# Drosophila melanogaster CC9 (LD19131p)

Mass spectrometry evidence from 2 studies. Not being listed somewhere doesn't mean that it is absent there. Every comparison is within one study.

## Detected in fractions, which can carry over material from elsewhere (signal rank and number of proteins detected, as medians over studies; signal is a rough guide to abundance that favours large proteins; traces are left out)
embryo, nucleus | #820 of 3600 (1 study)

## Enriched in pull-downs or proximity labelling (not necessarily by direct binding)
DNA pull-downs of in vitro assembled chromatin from Drosophila melanogaster embryo extract incubated with adult head nuclear extract | meta-loop anchor L34_A39 DNA vs control DNA pull-down | 2.3-fold (n=3)
DNA pull-downs of in vitro assembled chromatin from Drosophila melanogaster embryo extract incubated with adult head nuclear extract | meta-loop anchor L24_A28 DNA vs control DNA pull-down | 3.2-fold (n=3)
DNA pull-downs of in vitro assembled chromatin from Drosophila melanogaster embryo extract incubated with adult head nuclear extract | meta-loop anchor L24_A32 DNA vs control DNA pull-down | 2.7-fold (n=3)